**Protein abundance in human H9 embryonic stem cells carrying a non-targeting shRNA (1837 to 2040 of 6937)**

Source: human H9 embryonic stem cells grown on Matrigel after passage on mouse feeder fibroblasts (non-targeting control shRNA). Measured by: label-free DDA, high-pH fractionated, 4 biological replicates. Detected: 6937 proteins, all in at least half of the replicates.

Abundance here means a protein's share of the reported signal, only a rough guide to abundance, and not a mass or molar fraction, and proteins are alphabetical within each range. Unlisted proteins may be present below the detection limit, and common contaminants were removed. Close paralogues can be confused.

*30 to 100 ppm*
  AARSD1
  ABCF3
  ABHD12
  ADPRS
  ADRM1
  AGFG1
  AGO2
  AGPAT1
  ANAPC1
  ANLN
  ARFIP1
  ARID1B
  ARL1
  ARPC5L
  ATG3
  BAX
  BAZ2A
  BCL2L13
  CARMIL1
  CBR1
  CCDC12
  CDC23
  CDK5RAP3
  CFDP1
  CHD1L
  CHEK1
  CLTC
  COPS7B
  CSNK1A1
  CSTF1
  CUL2
  CUL4A
  CWC27
  CYB5B
  DBT
  DCAKD
  DCTPP1
  DDX20
  DENR
  DFFA
  DHODH
  DHX57
  DNMT3A
  DYNC1LI2
  EDIL3
  EHD1
  EPS15
  EXD2
  EXOSC5
  FAHD2A/FAHD2B
  FAM98B
  FARP1
  FASTKD2
  FASTKD5
  FAT1
  FKBP5
  FXR1
  GALNT1
  GGA3
  GGCT
  GNAQ
  GPD2
  GPS1
  H2AX
  HACL1
  HCCS
  HGS
  IDH2
  IDH3G
  IPO11
  IRGQ
  ISYNA1
  ITGAV
  KHDRBS3
  KLC1
  KRR1
  LAD1
  LAMB2
  LAMP2
  LEMD2
  LRRC8A
  MAGT1
  MAIP1
  MARK2
  MCMBP
  MESD
  MRPL14
  MRPL3
  MRPL40
  MRPL58
  MRS2
  MSI1
  MYO6
  NARS2
  NBAS
  NDUFAF3
  NDUFB9
  NDUFS5
  NEO1
  NFU1
  NME4
  NOL9
  NSUN5
  NT5C2
  NT5DC1
  NUDT16L1
  PCID2
  PDHA1
  PFDN5
  PGM2L1
  PIN4
  POLD2
  POLRMT
  PPIL4
  PPP1R8
  PPP2R1B
  PRCP
  PRIM2
  PRKRA
  PRPS2
  PSME4
  PTPN12
  PTPN23
  QDPR
  QRICH1
  RAB34
  RAB3B
  RAB3GAP1
  RBM19
  RBM47
  RDH13
  RER1
  RPA3
  RPAP3
  RRP15
  SAMM50
  SBNO1
  SCAMP2
  SCFD1
  SEC16A
  Sec61a1
  SHROOM2
  SLC25A22
  SLC25A24
  SLC25A4
  SLC38A2
  SMARCA1
  SMPD4
  Snrpc
  SPAG9
  SPATS2L
  SPTBN2
  SRPRB
  ST13/ST13P5
  STX4
  SUPT16H
  SUPV3L1
  TAB1
  TCEA1
  TCF20
  TELO2
  THUMPD1
  THYN1
  TKFC
  TLN2
  TM9SF2
  TMEM209
  TMF1
  TOMM20
  TOMM34
  TRAPPC6B
  TRIM25
  TRIP11
  TRIP13
  TRMT1
  TRRAP
  TSN
  TTF2
  TUBA1C
  TWF2
  UBA3
  UBAC2
  Ube2g1
  UBE3A
  UBE4A
  UBQLN2
  UCHL5
  UFD1
  URB2
  USP24
  USP5
  UTP25
  UTP3
  Vbp1
  VWA8
  WDR77
  XRCC1
  YAP1
  ZC3HC1
  ZMYM4
  ZNF207
  ZNF462
  ZNF483
  ZNF687